== Drosophila melanogaster CG3224 (Zinc finger protein 593 homolog) ==

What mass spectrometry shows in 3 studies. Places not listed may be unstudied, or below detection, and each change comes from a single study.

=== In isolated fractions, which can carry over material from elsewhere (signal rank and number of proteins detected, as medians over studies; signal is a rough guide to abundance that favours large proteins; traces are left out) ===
- ovarian somatic cells, chromatin	rank 170 of 690 (1 study)

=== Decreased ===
- P. entomophila infection (6 h) vs uninfected [dissected guts of adult male Drosophila melanogaster]: 1.7-fold (n=5)

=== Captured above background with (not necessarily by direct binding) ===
- H2A.Z-FlagHA pull-down vs control pull-down [anti-FLAG pull-downs from Drosophila melanogaster ovaries]: quantified only in H2A.Z bait (n=3)